**ENdoSulfine Alpha (ensa-1) in Caenorhabditis elegans**

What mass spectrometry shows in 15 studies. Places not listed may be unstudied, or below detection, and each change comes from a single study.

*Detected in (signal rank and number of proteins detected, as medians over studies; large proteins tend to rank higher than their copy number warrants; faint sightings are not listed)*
- embryo | #670 of 1900 (1 study)
- whole organism | #1100 of 3500 (5 studies, 360 to 1700)
- adult worm | #1200 of 2100 (1 study)
- dauer larva | #1600 of 3100 (1 study)
- whole body | #2100 of 4900 (4 studies, 1200 to 2400)
- whole animal | #2400 of 5200 (2 studies, 1500 to 3300)
- young adult | #2600 of 5400 (1 study)

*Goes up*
- whole L1 larvae of Caenorhabditis elegans (wild type N2); UV-B (60 mJ/cm2, 6 h) vs mock treatment: 1.6× (n=5)
- whole L1 larvae of Caenorhabditis elegans lin-52(n771) mutants; UV-B (60 mJ/cm2, 6 h) vs mock treatment: 1.6× (n=5)
- whole adult C. elegans worms; day 5 vs day 1 of adulthood, wild type: 3.1× (n=4)
- whole adult C. elegans worms; day 15 vs day 1 of adulthood, wild type: 2.2× (n=4)

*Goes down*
- 1-day-old adult Caenorhabditis elegans sek-1 mutant worms; cisplatin (300 ug/ml, 6 h) vs untreated, in sek-1 mutants: 1.6× (n=4)